**Ns1 Guanine nucleotide-binding protein-like 3 homolog in Drosophila melanogaster [Q8MT06]**

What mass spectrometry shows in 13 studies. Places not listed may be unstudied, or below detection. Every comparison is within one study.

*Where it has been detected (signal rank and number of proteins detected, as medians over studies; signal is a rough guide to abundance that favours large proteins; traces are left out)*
  prepupa	no. 800 of 6900 (1 study)
  larva	no. 1600 of 5100 (2 studies, 520 to 2700)
  S2R+ cells	no. 1900 of 4200 (1 study)
  whole body	no. 2600 of 4900 (2 studies, 1600 to 3600)
  testis	no. 3400 of 5700 (1 study)

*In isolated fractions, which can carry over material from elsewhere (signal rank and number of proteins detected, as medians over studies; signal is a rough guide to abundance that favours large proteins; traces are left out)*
  embryo, nuclear matrix	no. 230 of 1300 (1 study)
  L2-4 cells, final pellet	no. 550 of 3300 (1 study)
  Kc167 cells, nucleus	no. 760 of 3600 (1 study)
  L2-4 cells, membranes	no. 1000 of 3900 (1 study)
  embryo, nucleus	no. 990 of 3600 (1 study)

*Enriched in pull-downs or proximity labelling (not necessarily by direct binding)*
  cytosolic V5-TurboID vs lacZ without TurboID — NeutrAvidin pull-downs of biotinylated proteins from fat body of Drosophila melanogaster larvae 0 h after wing imaginal disc ablation — 2.5-fold (n=3)
  meta-loop anchor L34_A39 DNA vs control DNA pull-down — DNA pull-downs of in vitro assembled chromatin from Drosophila melanogaster embryo extract incubated with adult head nuclear extract — 2.1-fold (n=3)
  Vasa-GFP pull-down vs GFP alone — anti-GFP pull-downs from ovaries of transgenic Drosophila melanogaster flies — 28-fold (n=3)